# Proteome of one million glucose-grown Polaribacter sp. KT25b cells (rows 1–341 of 2389)

This sample tests proteomics on very small inputs of a marine flavobacterium, as a reference for cells later sorted from seawater. Polaribacter sp. KT25b was grown in synthetic seawater medium with glucose as its only carbon source and harvested in mid-exponential phase. About one million unfixed cells were lysed and digested in a single tube and then measured by data-independent acquisition.

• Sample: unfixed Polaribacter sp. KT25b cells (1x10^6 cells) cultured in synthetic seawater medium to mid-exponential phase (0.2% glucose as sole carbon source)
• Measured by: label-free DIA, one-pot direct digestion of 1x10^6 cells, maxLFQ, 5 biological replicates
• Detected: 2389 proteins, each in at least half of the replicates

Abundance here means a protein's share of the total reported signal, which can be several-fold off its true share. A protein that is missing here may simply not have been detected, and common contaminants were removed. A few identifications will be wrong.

• 50S ribosomal protein L7/L12 (A0A1H1QB43)	3.7%
• Elongation factor Tu (A0A1H1QA25)	3.3%
• OmpA-OmpF porin, OOP family (A0A1H1RRP0)	1.8%
• Glyceraldehyde-3-phosphate dehydrogenase (A0A1H1P9Z0)	1.7%
• Biopolymer transport protein ExbB (A0A1H1RMU3)	1.3%
• Enolase (A0A1H1LIH9)	1.2%
• Fructose-bisphosphate aldolase (A0A1H1L0A6)	1%
• Putative iron-regulated protein (A0A1H1P4Z5)	1%
• Glutamine synthetase (A0A1H1QYM6)	0.99%
• Phosphoenolpyruvate carboxykinase (ATP) (A0A1H1MTQ6)	0.78%
• Cold-shock DNA-binding protein family (A0A1H1MNU5)	0.76%
• 10 kDa chaperonin (A0A1H1KZD1)	0.76%
• 30S ribosomal protein S4 (A0A1H1LJE3)	0.6%
• Ferredoxin--NADP reductase (A0A1H1L209)	0.55%
• 30S ribosomal protein S6 (A0A1H1P1W5)	0.55%
• Cold-shock DNA-binding protein family (A0A1H1MNR6)	0.54%
• UDP-glucose 6-dehydrogenase (A0A1H1SHP9)	0.49%
• HmuY protein (A0A1H1LQZ8)	0.48%
• Uncharacterized protein (A0A1H1SEL0)	0.46%
• Cold-shock DNA-binding protein family (A0A1H1REG3)	0.45%
• Starch-binding associating with outer membrane (A0A1H1LFL4)	0.44%
• Uncharacterized protein (A0A1H1PD08)	0.43%
• DNA-directed RNA polymerase subunit beta' (A0A1H1Q9U4)	0.43%
• 30S ribosomal protein S17 (A0A1H1LHI5)	0.42%
• DNA-directed RNA polymerase subunit beta (A0A1H1Q9J7)	0.42%
• Iron complex outermembrane recepter protein (A0A1H1RY45)	0.41%
• Biopolymer transport protein ExbD (A0A1H1RMW8)	0.4%
• ATP-sulfurylase small subunit (A0A1H1L139)	0.4%
• DNA-binding protein HU-beta (A0A1H1PD57)	0.39%
• Elongation factor G (A0A1H1LHU1)	0.39%
• 30S ribosomal protein S10 (A0A1H1LGN0)	0.39%
• 50S ribosomal protein L24 (A0A1H1LHN3)	0.38%
• Formate C-acetyltransferase (A0A1H1S0L4)	0.37%
• 50S ribosomal protein L11 (A0A1H1Q9N4)	0.36%
• Elongation factor Ts (A0A1H1S268)	0.36%
• Phosphoadenylylsulfate reductase (Thioredoxin) (A0A1H1L0V0)	0.36%
• Peroxiredoxin (Alkyl hydroperoxide reductase subunit C) (A0A1H1QEX2)	0.36%
• 30S ribosomal protein S19 (A0A1H1LH06)	0.35%
• ATP-sulfurylase large subunit (A0A1H1L0X5)	0.35%
• Serine hydroxymethyltransferase (A0A1H1NX31)	0.34%
• 30S ribosomal protein S12 (A0A1H1LFP0)	0.33%
• 30S ribosomal protein S15 (A0A1H1KZF8)	0.32%
• Uncharacterized protein (A0A1H1NDP5)	0.32%
• 30S ribosomal protein S1 (A0A1H1PTZ5)	0.32%
• 50S ribosomal protein L9 (A0A1H1P1C8)	0.31%
• 50S ribosomal protein L34 (A0A1H1PUH4)	0.31%
• Superoxide dismutase (A0A1H1KW70)	0.3%
• Thiol peroxidase (A0A1H1MPR6)	0.3%
• Chemotaxis protein MotB (A0A1H1KVV7)	0.28%
• Phosphoglycerate kinase (A0A1H1SJ53)	0.28%
• Triosephosphate isomerase (A0A1H1R0J9)	0.27%
• Outer membrane receptor for Fe3+-dicitrate (A0A1H1SDY4)	0.27%
• 30S ribosomal protein S14 (A0A1H1LH45)	0.27%
• GDP-mannose 4,6-dehydratase (A0A1H1QTZ1)	0.27%
• TonB-linked outer membrane protein, SusC/RagA family (A0A1H1LGA3)	0.26%
• ATP synthase subunit beta (A0A1H1RQ17)	0.26%
• Uncharacterized protein (A0A1H1MFK1)	0.25%
• 50S ribosomal protein L29 (A0A1H1LGS0)	0.25%
• CBS domain-containing protein (A0A1H1L4S0)	0.25%
• ATP synthase subunit alpha (A0A1H1SPS6)	0.24%
• Biotin carboxyl carrier protein of acetyl-CoA carboxylase (A0A1H1SI87)	0.24%
• 50S ribosomal protein L30 (A0A1H1LI34)	0.24%
• Nucleoside diphosphate kinase (A0A1H1MDX8)	0.24%
• Glycogen recognition site of AMP-activated protein kinase (A0A1H1L9V8)	0.24%
• Thioredoxin (A0A1H1L1N1)	0.24%
• 50S ribosomal protein L16 (A0A1H1LGQ6)	0.24%
• 30S ribosomal protein S13 (A0A1H1LJ87)	0.24%
• Peptidyl-prolyl cis-trans isomerase (A0A1H1MCY0)	0.24%
• Periplasmic chaperone for outer membrane proteins Skp (A0A1H1RN21)	0.23%
• Multifunctional fusion protein (A0A1H1LBN4)	0.23%
• 50S ribosomal protein L31 (A0A1H1LKL3)	0.23%
• 50S ribosomal protein L21 (A0A1H1SAD1)	0.23%
• 30S ribosomal protein S7 (A0A1H1LFQ1)	0.23%
• 50S ribosomal protein L27 (A0A1H1SAN7)	0.23%
• ATP synthase subunit c (A0A1H1SPL3)	0.23%
• Uncharacterized protein (A0A1H1R656)	0.23%
• 50S ribosomal protein L10 (A0A1H1Q9H7)	0.22%
• Fumarate hydratase class II (A0A1H1MG33)	0.22%
• Uncharacterized protein (A0A1H1LFN3)	0.22%
• Bifunctional purine biosynthesis protein PurH (A0A1H1KZ03)	0.22%
• Tetratricopeptide repeat-containing protein (A0A1H1Q4W5)	0.22%
• 3-isopropylmalate dehydratase (A0A1H1PMP3)	0.22%
• 30S ribosomal protein S20 (A0A1H1L0R9)	0.22%
• 30S ribosomal protein S2 (A0A1H1S2V8)	0.22%
• Uncharacterized protein (A0A1H1S2N8)	0.22%
• Pyruvate kinase (A0A1H1T659)	0.21%
• Phosphoenolpyruvate carboxylase (A0A1H1S5B9)	0.21%
• 50S ribosomal protein L6 (A0A1H1LHD2)	0.21%
• DNA gyrase subunit B (A0A1H1LBX0)	0.21%
• DNA-binding protein HU-beta (A0A1H1S8W4)	0.21%
• Protein involved in gliding motility GldL (A0A1H1L0B8)	0.21%
• 50S ribosomal protein L1 (A0A1H1Q9G5)	0.21%
• Acyl carrier protein (A0A1H1T605)	0.21%
• Uncharacterized protein (A0A1H1KVD4)	0.21%
• Transketolase (A0A1H1NY79)	0.2%
• Uncharacterized protein (A0A1H1QBQ8)	0.2%
• Succinate--CoA ligase (A0A1H1M7M9)	0.2%
• Chaperone protein DnaK (A0A1H1LM41)	0.2%
• Uncharacterized protein (A0A1H1LM63)	0.2%
• UDP-glucose 6-dehydrogenase (A0A1H1QVD5)	0.2%
• Biopolymer transport protein ExbD (A0A1H1RNB0)	0.2%
• 50S ribosomal protein L5 (A0A1H1LHR4)	0.19%
• Putative sigma-54 modulation protein (A0A1H1QA60)	0.19%
• 30S ribosomal protein S11 (A0A1H1LHS7)	0.19%
• Acetyl-CoA carboxylase, carboxyltransferase component (A0A1H1N5S0)	0.19%
• 50S ribosomal protein L23 (A0A1H1LG74)	0.19%
• Uncharacterized protein (A0A1H1M894)	0.19%
• Phosphoenolpyruvate carboxylase (A0A1H1ME40)	0.19%
• Protein TonB (A0A1H1RF41)	0.19%
• 50S ribosomal protein L3 (A0A1H1LG27)	0.18%
• 50S ribosomal protein L28 (A0A1H1M542)	0.18%
• Glyceraldehyde-3-phosphate dehydrogenase (NADP+) (A0A1H1KVJ2)	0.18%
• Translation initiation factor IF-2 (A0A1H1S720)	0.18%
• Uncharacterized protein (A0A1H1M613)	0.18%
• 30S ribosomal protein S3 (A0A1H1LGY1)	0.18%
• Cysteine synthase (A0A1H1L1J4)	0.18%
• 50S ribosomal protein L18 (A0A1H1LJA1)	0.18%
• 50S ribosomal protein L22 (A0A1H1LGC8)	0.17%
• 30S ribosomal protein S9 (A0A1H1S2V1)	0.17%
• Peptidyl-prolyl cis-trans isomerase (A0A1H1PLJ3)	0.17%
• Putative bacilliredoxin, YphP/YqiW family (A0A1H1SCA9)	0.17%
• 30S ribosomal protein S5 (A0A1H1LHF6)	0.17%
• 3-deoxy-D-arabinoheptulosonate-7-phosphate synthase (A0A1H1L3Q8)	0.17%
• Uncharacterized protein (A0A1H1LSE1)	0.16%
• Carbamoyl-phosphate synthase (glutamine-hydrolyzing) (A0A1H1PUI1)	0.16%
• Predicted Zn-dependent peptidase (A0A1H1SAE4)	0.16%
• MoxR-like ATPase (A0A1H1TA78)	0.16%
• L-glutamate gamma-semialdehyde dehydrogenase (A0A1H1L3W8)	0.16%
• SusD family protein (A0A1H1SLU9)	0.16%
• NAD(P)-dependent dehydrogenase, short-chain alcohol dehydrogenase family (A0A1H1P5A2)	0.16%
• Outer membrane receptor proteins, mostly Fe transport (A0A1H1T2M8)	0.16%
• Citrate synthase (A0A1H1LI92)	0.16%
• Putative auto-transporter adhesin, head GIN domain (A0A1H1SWK5)	0.15%
• Citrulline--aspartate ligase (A0A1H1MI93)	0.15%
• Peptidylprolyl isomerase/peptidyl-prolyl cis-trans isomerase D (A0A1H1R3F8)	0.15%
• Biotin-requiring enzyme (A0A1H1N4D3)	0.15%
• 30S ribosomal protein S8 (A0A1H1LHB1)	0.15%
• Polysaccharide export outer membrane protein (A0A1H1QSC9)	0.15%
• 50S ribosomal protein L2 (A0A1H1LGX7)	0.15%
• UDP-glucose 4-epimerase (A0A1H1RDU8)	0.15%
• Protein translocase subunit SecA (A0A1H1MF12)	0.15%
• D-beta-D-heptose 7-phosphate kinase / D-beta-D-heptose 1-phosphate adenosyltransferase (A0A1H1QVT5)	0.15%
• 30S ribosomal protein S18 (A0A1H1P1L2)	0.15%
• Biotin carboxylase (A0A1H1SIJ7)	0.14%
• 2,3-bisphosphoglycerate-independent phosphoglycerate mutase (A0A1H1KW85)	0.14%
• Fe-S cluster assembly ATP-binding protein (A0A1H1T194)	0.14%
• 60 kDa chaperonin (A0A1H1L003)	0.14%
• Pyruvate dehydrogenase E1 component subunit alpha (A0A1H1LV54)	0.14%
• Acetyltransferase component of pyruvate dehydrogenase complex (A0A1H1LXD8)	0.14%
• 2,3,4,5-tetrahydropyridine-2-carboxylate N-succinyltransferase (A0A1H1M3E1)	0.14%
• Electron transfer flavoprotein beta subunit (A0A1H1LA74)	0.14%
• 50S ribosomal protein L17 (A0A1H1LI31)	0.14%
• 50S ribosomal protein L4 (A0A1H1LI29)	0.14%
• 2-dehydro-3-deoxygluconokinase (A0A1H1NYJ1)	0.14%
• Glycerol-3-phosphate cytidylyltransferase (A0A1H1QTZ7)	0.14%
• Transcriptional regulator, AsnC family (A0A1H1NFC2)	0.13%
• Uridylate kinase (A0A1H1KYD1)	0.13%
• Uncharacterized protein (A0A1H1T120)	0.13%
• Protein involved in gliding motility GldN (A0A1H1KZL9)	0.13%
• Malate dehydrogenase (A0A1H1LCD3)	0.13%
• Glycine cleavage system H protein (A0A1H1REZ4)	0.13%
• Thioredoxin reductase (A0A1H1QH56)	0.13%
• Rhodanese-like domain-containing protein (A0A1H1KWD1)	0.13%
• 50S ribosomal protein L13 (A0A1H1S255)	0.13%
• S-adenosylmethionine:tRNA ribosyltransferase-isomerase (A0A1H1RKY2)	0.13%
• Threonine synthase (A0A1H1KUY8)	0.13%
• Aspartate-semialdehyde dehydrogenase (A0A1H1S0X9)	0.13%
• Ankyrin repeat (A0A1H1LSB8)	0.13%
• HlyD family secretion protein (A0A1H1LU76)	0.13%
• 3-isopropylmalate dehydrogenase (A0A1H1PMK2)	0.13%
• Peptidyl-prolyl cis-trans isomerase (A0A1H1SQR5)	0.13%
• 30S ribosomal protein S16 (A0A1H1L4X0)	0.12%
• Sugar or nucleoside kinase, ribokinase family (A0A1H1KWF2)	0.12%
• Transcription termination/antitermination protein NusG (A0A1H1QA37)	0.12%
• Protein translocase subunit SecY (A0A1H1LHI0)	0.12%
• Heterodimeric methylmalonyl-CoA mutase small subunit (A0A1H1N482)	0.12%
• Tyrosine--tRNA ligase (A0A1H1SRP6)	0.12%
• Sulfite reductase (Ferredoxin) (A0A1H1L110)	0.12%
• Molecular chaperone HtpG (A0A1H1LS91)	0.12%
• Phosphate-selective porin O and P (A0A1H1SAJ7)	0.12%
• Outer membrane protein beta-barrel domain-containing protein (A0A1H1NBP5)	0.12%
• Multifunctional fusion protein (A0A1H1NZL8)	0.12%
• Aconitate hydratase A (A0A1H1NN80)	0.12%
• Threonine--tRNA ligase (A0A1H1QWQ4)	0.11%
• HDIG domain-containing protein (A0A1H1M418)	0.11%
• LysM domain-containing protein (A0A1H1PT59)	0.11%
• 3-isopropylmalate dehydrogenase (A0A1H1KVP8)	0.11%
• Glucose-6-phosphate isomerase (A0A1H1SE63)	0.11%
• Acetolactate synthase (A0A1H1KVH3)	0.11%
• Dihydrolipoyllysine-residue succinyltransferase component of 2-oxoglutarate dehydrogenase complex (A0A1H1KTZ8)	0.11%
• UDP-glucuronate decarboxylase (A0A1H1SI75)	0.11%
• SPFH domain, Band 7 family protein (A0A1H1NYT6)	0.11%
• Predicted Zn-dependent peptidase (A0A1H1SAB2)	0.11%
• OmpA family protein (A0A1H1LUW0)	0.11%
• Protein involved in gliding motility GldJ (A0A1H1QRF8)	0.11%
• Ribonuclease Y (A0A1H1MTS3)	0.11%
• 3-oxoacyl-[acyl-carrier-protein] synthase 2 (A0A1H1T7L4)	0.11%
• Succinate dehydrogenase / fumarate reductase iron-sulfur subunit (A0A1H1T551)	0.11%
• Isocitrate dehydrogenase (A0A1H1PQP8)	0.11%
• Nucleotide-binding universal stress protein, UspA family (A0A1H1SCX2)	0.1%
• Lysine--tRNA ligase (A0A1H1R8H6)	0.1%
• Protein involved in gliding motility GldM (A0A1H1KZZ8)	0.1%
• 50S ribosomal protein L25 (A0A1H1KTA0)	0.1%
• ATP-dependent Clp protease ATP-binding subunit ClpX (A0A1H1KYK0)	0.1%
• 3-hydroxyisobutyrate dehydrogenase (A0A1H1L016)	0.1%
• dTDP-4-amino-4,6-dideoxygalactose transaminase (A0A1H1RC43)	0.1%
• Trigger factor (A0A1H1KYB5)	0.1%
• Beta sliding clamp (A0A1H1PZ85)	0.1%
• Outer membrane lipoprotein-sorting protein (A0A1H1MPB8)	0.1%
• 50S ribosomal protein L19 (A0A1H1PR38)	0.1%
• Acyl-CoA hydrolase (A0A1H1N444)	0.1%
• 50S ribosomal protein L32 (A0A1H1SIA5)	0.099%
• Aspartokinase (A0A1H1KWA0)	0.099%
• Uncharacterized protein (A0A1H1LUW6)	0.099%
• Uncharacterized protein, HAD superfamily (A0A1H1SIJ8)	0.098%
• Starch synthase (A0A1H1SKR2)	0.098%
• ATP synthase subunit b (A0A1H1SPS7)	0.097%
• Uncharacterized protein (A0A1H1MLK2)	0.097%
• YceI-like domain-containing protein (A0A1H1L2K8)	0.096%
• Uncharacterized protein (A0A1H1M8U8)	0.096%
• ATP-dependent zinc metalloprotease FtsH (A0A1H1LPT3)	0.096%
• Uncharacterized protein (A0A1H1QAD0)	0.095%
• Uncharacterized protein (A0A1H1RTU2)	0.095%
• (2R,3S)-2-methylisocitrate dehydratase (A0A1H1NNH2)	0.094%
• Succinate--CoA ligase (A0A1H1NZ55)	0.093%
• Phosphoribosylformylglycinamidine synthase (A0A1H1MAA3)	0.093%
• Vitamin B12-dependent ribonucleotide reductase (A0A1H1QYH1)	0.092%
• 50S ribosomal protein L14 (A0A1H1LHL6)	0.091%
• Multifunctional fusion protein (A0A1H1LC36)	0.091%
• Phosphate-selective porin O and P (A0A1H1P5X5)	0.091%
• Ring-1,2-phenylacetyl-CoA epoxidase subunit PaaE (A0A1H1S0U1)	0.091%
• 3-oxoacyl-[acyl-carrier protein] reductase (A0A1H1RM37)	0.09%
• Adenosylhomocysteinase (A0A1H1S522)	0.09%
• DNA-directed RNA polymerase subunit alpha (A0A1H1LJX4)	0.09%
• Zinc protease (A0A1H1RGY5)	0.09%
• Subtilase family protein (A0A1H1S1B2)	0.09%
• Lon protease (A0A1H1PPQ7)	0.089%
• Succinate dehydrogenase subunit A (A0A1H1T532)	0.089%
• Uncharacterized protein (A0A1H1RU70)	0.089%
• Glycine C-acetyltransferase (A0A1H1NL11)	0.088%
• Cold-shock DNA-binding protein family (A0A1H1MZ09)	0.088%
• ATP-dependent 6-phosphofructokinase (A0A1H1PAE1)	0.088%
• Glucose-1-phosphate adenylyltransferase (A0A1H1QXB8)	0.088%
• Long-chain fatty acid transport protein (A0A1H1QRJ8)	0.087%
• Inosine-5'-monophosphate dehydrogenase (A0A1H1P4Z0)	0.087%
• NH(3)-dependent NAD(+) synthetase (A0A1H1KZE9)	0.086%
• BadF-type ATPase (A0A1H1QS05)	0.086%
• Phosphoglucomutase (A0A1H1M648)	0.086%
• CarboxypepD_reg-like domain-containing protein (A0A1H1RU97)	0.086%
• Acetolactate synthase (A0A1H1KV32)	0.085%
• Outer membrane transport energization protein TonB (A0A1H1SJJ9)	0.085%
• Uncharacterized protein (A0A1H1LAG2)	0.084%
• Elongation factor P (A0A1H1NZX1)	0.084%
• Adenylosuccinate synthetase (A0A1H1MVU2)	0.083%
• GDP-L-fucose synthase (A0A1H1QTV2)	0.083%
• Peptide chain release factor 1 (A0A1H1QY69)	0.083%
• Phosphoribosylamine--glycine ligase (A0A1H1RSD9)	0.083%
• Bifunctional protein FolD (A0A1H1MPM3)	0.083%
• Oxoglutarate dehydrogenase (succinyl-transferring) (A0A1H1KTL1)	0.083%
• Heavy-metal-associated domain-containing protein (A0A1H1KZB1)	0.083%
• Signal recognition particle receptor FtsY (A0A1H1M645)	0.083%
• 3,4-dihydroxy-2-butanone 4-phosphate synthase (A0A1H1MP07)	0.082%
• Phosphomannomutase (A0A1H1M5M8)	0.082%
• Cytochrome c oxidase cbb3-type subunit 3 (A0A1H1P728)	0.082%
• Uncharacterized protein (A0A1H1MX61)	0.081%
• Glutamate synthase (NADH) large subunit (A0A1H1QV71)	0.081%
• ATP-dependent Clp protease ATP-binding subunit ClpC (A0A1H1Q5F2)	0.081%
• ATP synthase subunit a (A0A1H1SQA1)	0.081%
• Sialic acid synthase (A0A1H1RT87)	0.081%
• Isoleucine--tRNA ligase (A0A1H1SCR3)	0.08%
• Uncharacterized protein (A0A1H1PKV5)	0.08%
• Aspartokinase (A0A1H1KVM9)	0.08%
• Predicted lipoprotein (A0A1H1P577)	0.079%
• Acetyl-coenzyme A synthetase (A0A1H1PYE7)	0.078%
• Amidophosphoribosyltransferase (A0A1H1KUV8)	0.078%
• tRNA(Arg) A34 adenosine deaminase TadA (A0A1H1MG21)	0.078%
• Signal recognition particle protein (A0A1H1MM23)	0.078%
• Uncharacterized protein (A0A1H1KUV4)	0.078%
• HTH cro/C1-type domain-containing protein (A0A1H1LX59)	0.077%
• RNA polymerase primary sigma factor (A0A1H1L3K8)	0.077%
• Ribonucleoside-diphosphate reductase (A0A1H1RDR1)	0.077%
• Adenylate kinase (A0A1H1LC78)	0.077%
• Regulator of protease activity HflC, stomatin/prohibitin superfamily (A0A1H1SWQ6)	0.076%
• Uncharacterized protein (A0A1H1LTD5)	0.076%
• DNA gyrase subunit A (A0A1H1Q6I6)	0.076%
• Predicted dehydrogenase (A0A1H1MT20)	0.076%
• Proline--tRNA ligase (A0A1H1KYS8)	0.076%
• Uncharacterized protein (A0A1H1RC90)	0.076%
• Glycosyltransferase, GT2 family (A0A1H1QSP4)	0.075%
• Quinol:cytochrome c oxidoreductase iron-sulfur protein (A0A1H1S7P9)	0.075%
• ABC-2 type transport system permease protein (A0A1H1QFT6)	0.075%
• Outer membrane protein beta-barrel domain-containing protein (A0A1H1NYB2)	0.075%
• Phenylalanine--tRNA ligase beta subunit (A0A1H1MDD5)	0.074%
• Methionine synthase (A0A1H1L1H5)	0.074%
• Polyribonucleotide nucleotidyltransferase (A0A1H1L074)	0.074%
• Iron-sulfur cluster assembly protein (A0A1H1T1P6)	0.074%
• Capsular exopolysaccharide family (A0A1H1QTR5)	0.074%
• Acetyl-coenzyme A carboxylase carboxyl transferase subunit alpha (A0A1H1Q777)	0.073%
• Peptidyl-prolyl cis-trans isomerase SurA (A0A1H1PDI9)	0.073%
• Methylmalonyl-CoA epimerase (A0A1H1N5Q1)	0.073%
• Transcription termination factor Rho (A0A1H1R3E5)	0.073%
• ATP phosphoribosyltransferase (A0A1H1N1S9)	0.073%
• Probable transaldolase (A0A1H1M4C5)	0.072%
• Polysaccharide pyruvyl transferase (A0A1H1QTJ8)	0.072%
• Histidine--tRNA ligase (A0A1H1MH37)	0.072%
• 3-isopropylmalate dehydratase (A0A1H1PMC8)	0.071%
• Protein involved in gliding motility GldK (A0A1H1KZJ9)	0.071%
• 50S ribosomal protein L20 (A0A1H1QWW1)	0.071%
• Iron-regulated ABC transporter membrane component SufB (A0A1H1T1E9)	0.071%
• Tetratricopeptide repeat-containing protein (A0A1H1LDU6)	0.07%
• Starvation-inducible DNA-binding protein (A0A1H1MQB9)	0.07%
• Bacterial translation initiation factor 3 (BIF-3) (A0A1H1QXC4)	0.07%
• Acetylornithine deacetylase/Succinyl-diaminopimelate desuccinylase (A0A1H1R9I9)	0.07%
• Uncharacterized protein (A0A1H1KVD9)	0.07%
• Valine--tRNA ligase (A0A1H1M3D4)	0.07%
• Uncharacterized protein (A0A1H1L3C5)	0.069%
• Tetracycline resistance protein TetQ (A0A1H1N023)	0.069%
• Choline-sulfatase (A0A1H1KT71)	0.069%
• Aspartokinase (A0A1H1L1I0)	0.069%
• Ribosome-binding ATPase YchF (A0A1H1NTK8)	0.069%
• Pyruvate dehydrogenase E1 component subunit beta (A0A1H1L9D5)	0.069%
• DinB superfamily protein (A0A1H1KW20)	0.068%
• O-acetylhomoserine sulfhydrylase (A0A1H1L1G0)	0.068%
• Uncharacterized protein (A0A1H1LTE2)	0.068%
• Signal peptidase I (A0A1H1QE63)	0.068%
• Phosphoserine aminotransferase (A0A1H1NUE6)	0.067%
• Uncharacterized iron-regulated membrane protein (A0A1H1RXW6)	0.067%
• Isopenicillin N synthase (A0A1H1NMB6)	0.067%
• Precorrin-2 dehydrogenase (A0A1H1L1Q4)	0.067%
• AhpC/TSA family protein (A0A1H1T9I6)	0.067%
• Uncharacterized protein (A0A1H1M6V2)	0.067%
• Chromosome partitioning protein, ParB family (A0A1H1QC61)	0.066%
• RND family efflux transporter, MFP subunit (A0A1H1SM37)	0.065%
• Homoserine kinase (A0A1H1KVB4)	0.065%
• Two component transcriptional regulator, LuxR family (A0A1H1R315)	0.065%
• Pimeloyl-ACP methyl ester carboxylesterase (A0A1H1P2M9)	0.065%
• Peptidyl-prolyl cis-trans isomerase (A0A1H1LCU9)	0.064%
• ATP synthase gamma chain (A0A1H1SQ15)	0.064%
• Solute:Na+ symporter, SSS family (A0A1H1TEI8)	0.063%
• Pimeloyl-ACP methyl ester carboxylesterase (A0A1H1P2Q7)	0.063%
• Transcriptional regulator, TraR/DksA family (A0A1H1SBY6)	0.063%

Ribosomal protein L7/L12 and elongation factor Tu lead the list, followed by an OmpA-family porin, glyceraldehyde-3-phosphate dehydrogenase and the TonB-system component ExbB. Many other ribosomal proteins and glycolytic enzymes appear in the upper ranks, consistent with actively growing cells. Three cold-shock domain proteins also rank highly.